== HSR domain-containing protein (LOC100517129) in Sus scrofa ==

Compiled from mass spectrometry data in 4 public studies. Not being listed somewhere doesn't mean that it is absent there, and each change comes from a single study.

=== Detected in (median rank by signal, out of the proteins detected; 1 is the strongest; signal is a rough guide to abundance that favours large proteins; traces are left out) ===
duodenum: #520 of 3500 (1 study)
proximal colon: #1200 of 3500 (1 study)
stomach pylorus: #1400 of 3000 (1 study)
endometrium: #2900 of 5100 (1 study)
lung: #3100 of 4600 (1 study)
liver: #3500 of 5600 (1 study)